== Y54E10BR.5 (Signal peptidase complex catalytic subunit SEC11), Caenorhabditis elegans ==

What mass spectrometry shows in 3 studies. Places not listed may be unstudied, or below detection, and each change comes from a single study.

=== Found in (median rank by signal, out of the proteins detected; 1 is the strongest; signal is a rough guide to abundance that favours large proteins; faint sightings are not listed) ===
• L4 larva [#880 of 6000 (1 study)]
• whole body [#1100 of 5300 (3 studies, 830 to 1500)]

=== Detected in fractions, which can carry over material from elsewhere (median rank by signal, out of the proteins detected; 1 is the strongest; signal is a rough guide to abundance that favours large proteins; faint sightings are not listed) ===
• L4 larva, mitochondria [#400 of 5900 (1 study)]